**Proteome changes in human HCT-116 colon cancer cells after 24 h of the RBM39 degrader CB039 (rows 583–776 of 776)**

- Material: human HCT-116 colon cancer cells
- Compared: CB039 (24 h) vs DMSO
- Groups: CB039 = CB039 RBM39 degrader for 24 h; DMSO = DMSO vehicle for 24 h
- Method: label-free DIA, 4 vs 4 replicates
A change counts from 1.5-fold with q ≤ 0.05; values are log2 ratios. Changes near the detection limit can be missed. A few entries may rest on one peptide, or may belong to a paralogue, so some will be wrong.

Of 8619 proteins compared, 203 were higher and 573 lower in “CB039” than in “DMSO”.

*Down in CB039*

| Gene name | Protein | Log2 ratio | Same direction in |
| --- | --- | --- | --- |
| LTO1 | Protein LTO1 homolog | -0.7 | 4/4 |
| ETAA1 | Ewing's tumor-associated antigen 1 | -0.7 | 2/2 |
| YAE1 | Protein YAE1 homolog | -0.7 | 4/4 |
| NAGS | N-acetylglutamate synthase, mitochondrial | -0.7 | 4/4 |
| FANCI | Fanconi anemia group I protein | -0.7 | 4/4 |
| TMX2 | Thioredoxin-related transmembrane protein 2 | -0.7 | 4/4 |
| AGAP2 | Arf-GAP with GTPase, ANK repeat and PH domain-containing protein 2 | -0.7 | 4/4 |
| PPP1R11 | E3 ubiquitin-protein ligase PPP1R11 | -0.7 | 4/4 |
| EVI5 | Ecotropic viral integration site 5 protein homolog | -0.7 | 4/4 |
| SPAG1 | Sperm-associated antigen 1 | -0.7 | 4/4 |
| AFTPH | Aftiphilin | -0.7 | 4/4 |
| ATXN3 | Ataxin-3 | -0.7 | 4/4 |
| WSB2 | WD repeat and SOCS box-containing protein 2 | -0.7 | 4/4 |
| RRP8 | Ribosomal RNA-processing protein 8 | -0.7 | 4/4 |
| STX16 | Syntaxin-16 | -0.7 | 4/4 |
| RGL3 | Ral guanine nucleotide dissociation stimulator-like 3 | -0.7 | 4/4 |
| PEX6 | Peroxisomal ATPase PEX6 | -0.7 | 4/4 |
| PIKFYVE | 1-phosphatidylinositol 3-phosphate 5-kinase | -0.7 | 4/4 |
| NBEAL1 | Neurobeachin-like protein 1 | -0.7 | 4/4 |
| BRWD1 | Bromodomain and WD repeat-containing protein 1 | -0.7 | 4/4 |
| STAT6 | Signal transducer and activator of transcription 6 | -0.7 | 4/4 |
| TYMS | Thymidylate synthase | -0.7 | 4/4 |
| SSBP3 | Single-stranded DNA-binding protein 3 | -0.7 | 4/4 |
| TRIM14 | Tripartite motif-containing protein 14 | -0.7 | 4/4 |
| MUS81 | Structure-specific endonuclease subunit MUS81 | -0.7 | 4/4 |
| CARNMT1 | Carnosine N-methyltransferase | -0.7 | 4/4 |
| ARMC9 | LisH domain-containing protein ARMC9 | -0.7 | 4/4 |
| GZF1 | GDNF-inducible zinc finger protein 1 | -0.7 | 4/4 |
| SPRYD3 | SPRY domain-containing protein 3 | -0.7 | 4/4 |
| NDFIP1 | NEDD4 family-interacting protein 1 | -0.7 | 4/4 |
| RNFT1 | E3 ubiquitin-protein ligase RNFT1 | -0.7 | 4/4 |
| XYLT2 | Xylosyltransferase 2 | -0.7 | 4/4 |
| OTUB2 | Ubiquitin thioesterase OTUB2 | -0.7 | 3/3 |
| WDR62 | WD repeat-containing protein 62 | -0.7 | 4/4 |
| DNM1/DNM3 | Dynamin-1 | -0.7 | 3/3 |
| MYORG | Myogenesis-regulating glycosidase | -0.7 | 4/4 |
| ID1 | DNA-binding protein inhibitor ID-1 | -0.7 | 4/4 |
| AGFG2 | Arf-GAP domain and FG repeat-containing protein 2 | -0.7 | 4/4 |
| CYTH1 | Cytohesin-1 | -0.7 | 4/4 |
| CNTNAP1 | Contactin-associated protein 1 | -0.7 | 4/4 |
| VHL | von Hippel-Lindau disease tumor suppressor | -0.7 | 4/4 |
| GBA2 | Non-lysosomal glucosylceramidase | -0.7 | 4/4 |
| EXPH5 | Exophilin-5 | -0.7 | 4/4 |
| ZNF552 | Zinc finger protein 552 | -0.7 | 4/4 |
| SERAC1 | Protein SERAC1 | -0.7 | 4/4 |
| PRUNE1 | Exopolyphosphatase PRUNE1 | -0.7 | 4/4 |
| LRRC42 | Leucine-rich repeat-containing protein 42 | -0.7 | 4/4 |
| TEDC1 | Tubulin epsilon and delta complex protein 1 | -0.7 | 4/4 |
| GTF2H3 | General transcription factor IIH subunit 3 | -0.7 | 4/4 |
| AP4E1 | AP-4 complex subunit epsilon-1 | -0.7 | 4/4 |
| POLL | DNA polymerase lambda | -0.7 | 4/4 |
| CELSR2 | Cadherin EGF LAG seven-pass G-type receptor 2 | -0.7 | 4/4 |
| CHD6 | Chromodomain-helicase-DNA-binding protein 6 | -0.7 | 4/4 |
| AP5Z1 | AP-5 complex subunit zeta-1 | -0.7 | 4/4 |
| TRAPPC6A | Trafficking protein particle complex subunit 6A | -0.7 | 4/4 |
| SUGP1 | SURP and G-patch domain-containing protein 1 | -0.7 | 4/4 |
| KDM4B | Lysine-specific demethylase 4B | -0.7 | 4/4 |
| MUTYH | Adenine DNA glycosylase | -0.7 | 4/4 |
| AFF1 | AF4/FMR2 family member 1 | -0.7 | 4/4 |
| TBC1D30 | TBC1 domain family member 30 | -0.7 | 4/4 |
| BLTP2 | Bridge-like lipid transfer protein family member 2 | -0.7 | 4/4 |
| MAP4K2 | Mitogen-activated protein kinase kinase kinase kinase 2 | -0.7 | 4/4 |
| POLE2 | DNA polymerase epsilon subunit 2 | -0.7 | 4/4 |
| ABCC10 | ATP-binding cassette sub-family C member 10 | -0.7 | 4/4 |
| ELP2 | Elongator complex protein 2 | -0.7 | 4/4 |
| TRAPPC3 | Trafficking protein particle complex subunit 3 | -0.7 | 4/4 |
| OARD1 | ADP-ribose glycohydrolase OARD1 | -0.7 | 4/4 |
| DEPDC7 | DEP domain-containing protein 7 | -0.7 | 4/4 |
| CDC27 | Cell division cycle protein 27 homolog | -0.7 | 4/4 |
| HACE1 | E3 ubiquitin-protein ligase HACE1 | -0.7 | 4/4 |
| HACL1 | 2-hydroxyacyl-CoA lyase 1 | -0.7 | 4/4 |
| SMG7 | Nonsense-mediated mRNA decay factor SMG7 | -0.7 | 4/4 |
| SMPD1 | Sphingomyelin phosphodiesterase | -0.7 | 4/4 |
| PIK3C2B | Phosphatidylinositol 4-phosphate 3-kinase C2 domain-containing subunit beta | -0.7 | 4/4 |
| DESI1 | Desumoylating isopeptidase 1 | -0.7 | 4/4 |
| RNF123 | E3 ubiquitin-protein ligase RNF123 | -0.7 | 4/4 |
| PLEKHG4 | Puratrophin-1 | -0.7 | 4/4 |
| ZRANB3 | DNA annealing helicase and endonuclease ZRANB3 | -0.7 | 4/4 |
| SLC25A39 | Mitochondrial glutathione transporter SLC25A39 | -0.7 | 4/4 |
| CYB561 | Transmembrane ascorbate-dependent reductase CYB561 | -0.7 | 4/4 |
| DCAF8 | DDB1- and CUL4-associated factor 8 | -0.7 | 4/4 |
| GLG1 | Golgi apparatus protein 1 | -0.7 | 4/4 |
| TMEM102 | Transmembrane protein 102 | -0.7 | 4/4 |
| MTR | Methionine synthase | -0.7 | 4/4 |
| ZER1 | Protein zer-1 homolog | -0.7 | 4/4 |
| MADD | MAP kinase-activating death domain protein | -0.7 | 4/4 |
| CARMIL1 | F-actin-uncapping protein LRRC16A | -0.6 | 4/4 |
| ZFAND2B | AN1-type zinc finger protein 2B | -0.6 | 4/4 |
| TOM1L1 | TOM1-like protein 1 | -0.6 | 4/4 |
| MAP3K5 | Mitogen-activated protein kinase kinase kinase 5 | -0.6 | 4/4 |
| ZNF620 | Zinc finger protein 620 | -0.6 | 4/4 |
| ADGRE2 | Adhesion G protein-coupled receptor E2 | -0.6 | 4/4 |
| PLSCR1 | Phospholipid scramblase 1 | -0.6 | 4/4 |
| MTMR8 | Phosphatidylinositol-3,5-bisphosphate 3-phosphatase MTMR8 | -0.6 | 4/4 |
| ORC3 | Origin recognition complex subunit 3 | -0.6 | 4/4 |
| PARVB/PARVA | Beta-parvin | -0.6 | 4/4 |
| FANCF | Fanconi anemia group F protein | -0.6 | 4/4 |
| ADD1 | Alpha-adducin | -0.6 | 4/4 |
| AMN1 | Protein AMN1 homolog | -0.6 | 4/4 |
| ZWINT | Outer kinetochore KNL1 complex subunit ZWINT | -0.6 | 4/4 |
| MCM9 | DNA helicase MCM9 | -0.6 | 4/4 |
| TRAPPC1 | Trafficking protein particle complex subunit 1 | -0.6 | 4/4 |
| DIMT1 | Dimethyladenosine transferase | -0.6 | 4/4 |
| P3H4 | Endoplasmic reticulum protein SC65 | -0.6 | 4/4 |
| CDC6 | Cell division control protein 6 homolog | -0.6 | 4/4 |
| GCH1 | GTP cyclohydrolase 1 | -0.6 | 4/4 |
| GLMN | Glomulin | -0.6 | 4/4 |
| SEL1L3 | Protein sel-1 homolog 3 | -0.6 | 4/4 |
| IFRD2 | Interferon-related developmental regulator 2 | -0.6 | 4/4 |
| FANCE | Fanconi anemia group E protein | -0.6 | 4/4 |
| VPS13D | Intermembrane lipid transfer protein VPS13D | -0.6 | 4/4 |
| POLK | DNA polymerase kappa | -0.6 | 4/4 |
| ARHGAP32 | Rho GTPase-activating protein 32 | -0.6 | 4/4 |
| MOCOS | Molybdenum cofactor sulfurase | -0.6 | 4/4 |
| AFG1L | AFG1-like ATPase | -0.6 | 4/4 |
| R3HDM4 | R3H domain-containing protein 4 | -0.6 | 4/4 |
| DENND10 | DENN domain-containing protein 10 | -0.6 | 4/4 |
| DEPDC1 | DEP domain-containing protein 1A | -0.6 | 4/4 |
| PHLDB1 | Pleckstrin homology-like domain family B member 1 | -0.6 | 4/4 |
| ADA | Adenosine deaminase | -0.6 | 4/4 |
| HELZ | Probable helicase with zinc finger domain | -0.6 | 4/4 |
| MED12 | Mediator of RNA polymerase II transcription subunit 12 | -0.6 | 4/4 |
| IRF3 | Interferon regulatory factor 3 | -0.6 | 4/4 |
| LRSAM1 | E3 ubiquitin-protein ligase LRSAM1 | -0.6 | 4/4 |
| PRXL2C | Peroxiredoxin-like 2C | -0.6 | 4/4 |
| RHOD | Rho-related GTP-binding protein RhoD | -0.6 | 4/4 |
| TAF1C | TATA box-binding protein-associated factor RNA polymerase I subunit C | -0.6 | 4/4 |
| KCTD1 | BTB/POZ domain-containing protein KCTD1 | -0.6 | 4/4 |
| RPUSD3 | Mitochondrial mRNA pseudouridine synthase RPUSD3 | -0.6 | 4/4 |
| ZC3H7A | Zinc finger CCCH domain-containing protein 7A | -0.6 | 4/4 |
| TDP1 | Tyrosyl-DNA phosphodiesterase 1 | -0.6 | 4/4 |
| SHKBP1/KCTD3 | SH3KBP1-binding protein 1 | -0.6 | 4/4 |
| CASKIN2 | Caskin-2 | -0.6 | 4/4 |
| RASAL2 | Ras GTPase-activating protein nGAP | -0.6 | 4/4 |
| TRAPPC8 | Trafficking protein particle complex subunit 8 | -0.6 | 4/4 |
| OPTN | Optineurin | -0.6 | 4/4 |
| KATNAL1 | Katanin p60 ATPase-containing subunit A-like 1 | -0.6 | 4/4 |
| PHKG2 | Phosphorylase b kinase gamma catalytic chain, liver/testis isoform | -0.6 | 4/4 |
| EPS8L1 | Epidermal growth factor receptor kinase substrate 8-like protein 1 | -0.6 | 4/4 |
| DNAJB2 | DnaJ homolog subfamily B member 2 | -0.6 | 4/4 |
| SLC25A32 | Solute carrier family 25 member 32 | -0.6 | 4/4 |
| TRAPPC12 | Trafficking protein particle complex subunit 12 | -0.6 | 4/4 |
| SLC4A2 | Anion exchange protein 2 | -0.6 | 4/4 |
| WDR35 | WD repeat-containing protein 35 | -0.6 | 4/4 |
| NUP58 | Nucleoporin p58/p45 | -0.6 | 4/4 |
| STMN3 | Stathmin-3 | -0.6 | 4/4 |
| HEATR5A | HEAT repeat-containing protein 5A | -0.6 | 4/4 |
| CALCOCO1 | Calcium-binding and coiled-coil domain-containing protein 1 | -0.6 | 4/4 |
| VRK2 | Serine/threonine-protein kinase VRK2 | -0.6 | 4/4 |
| CPLX1 | Complexin-1 | -0.6 | 4/4 |
| OFD1 | Centriole and centriolar satellite protein OFD1 | -0.6 | 4/4 |
| DCAF11 | DDB1- and CUL4-associated factor 11 | -0.6 | 4/4 |
| RNF181 | E3 ubiquitin-protein ligase RNF181 | -0.6 | 4/4 |
| RAB3GAP2 | Rab3 GTPase-activating protein non-catalytic subunit | -0.6 | 4/4 |
| TSEN54 | tRNA-splicing endonuclease subunit Sen54 | -0.6 | 4/4 |
| FBXW2 | F-box/WD repeat-containing protein 2 | -0.6 | 4/4 |
| NSUN2 | RNA cytosine C(5)-methyltransferase NSUN2 | -0.6 | 4/4 |
| CYLD | Ubiquitin carboxyl-terminal hydrolase CYLD | -0.6 | 4/4 |
| NEK6 | Serine/threonine-protein kinase Nek6 | -0.6 | 4/4 |
| RALGAPA1 | Ral GTPase-activating protein subunit alpha-1 | -0.6 | 4/4 |
| SLX4 | Structure-specific endonuclease subunit SLX4 | -0.6 | 4/4 |
| HAUS4 | HAUS augmin-like complex subunit 4 | -0.6 | 4/4 |
| POLB | DNA polymerase beta | -0.6 | 4/4 |
| ARHGEF40 | Rho guanine nucleotide exchange factor 40 | -0.6 | 4/4 |
| PNPO | Pyridoxine-5'-phosphate oxidase | -0.6 | 4/4 |
| LRRC41 | Leucine-rich repeat-containing protein 41 | -0.6 | 4/4 |
| NUP54 | Nucleoporin p54 | -0.6 | 4/4 |
| ARVCF | Splicing regulator ARVCF | -0.6 | 4/4 |
| SDAD1 | Protein SDA1 homolog | -0.6 | 4/4 |
| IRAK4 | Interleukin-1 receptor-associated kinase 4 | -0.6 | 4/4 |
| ASH2L | Set1/Ash2 histone methyltransferase complex subunit ASH2 | -0.6 | 4/4 |
| IPP | Actin-binding protein IPP | -0.6 | 4/4 |
| LMBR1 | Limb region 1 protein homolog | -0.6 | 4/4 |
| MIS12 | Protein MIS12 homolog | -0.6 | 4/4 |
| MED12L/MED12 | Mediator of RNA polymerase II transcription subunit 12-like protein | -0.6 | 4/4 |
| MDM2 | E3 ubiquitin-protein ligase Mdm2 | -0.6 | 4/4 |
| LETMD1 | LETM1 domain-containing protein 1 | -0.6 | 4/4 |
| CC2D1A | Coiled-coil and C2 domain-containing protein 1A | -0.6 | 4/4 |
| TBC1D2B | TBC1 domain family member 2B | -0.6 | 4/4 |
| ORC5 | Origin recognition complex subunit 5 | -0.6 | 4/4 |
| GSTO2 | Glutathione S-transferase omega-2 | -0.6 | 4/4 |
| TSEN2 | tRNA-splicing endonuclease subunit Sen2 | -0.6 | 4/4 |
| WASHC4 | WASH complex subunit 4 | -0.6 | 4/4 |
| TRIM4 | E3 ubiquitin-protein ligase TRIM4 | -0.6 | 4/4 |
| FBXO4 | F-box only protein 4 | -0.6 | 4/4 |
| ENPP5 | Ectonucleotide pyrophosphatase/phosphodiesterase family member 5 | -0.6 | 4/4 |
| METTL17 | Ribosome assembly protein METTL17, mitochondrial | -0.6 | 4/4 |
| RPS6KA5 | Ribosomal protein S6 kinase alpha-5 | -0.6 | 4/4 |
| FAM117A | Protein FAM117A | -0.6 | 4/4 |
| RAD54L | DNA repair and recombination protein RAD54-like | -0.6 | 4/4 |
| ATR | Serine/threonine-protein kinase ATR | -0.6 | 4/4 |
| ORC4 | Origin recognition complex subunit 4 | -0.6 | 4/4 |
| PDCD2 | Programmed cell death protein 2 | -0.6 | 4/4 |
| UTP6 | U3 small nucleolar RNA-associated protein 6 homolog | -0.6 | 4/4 |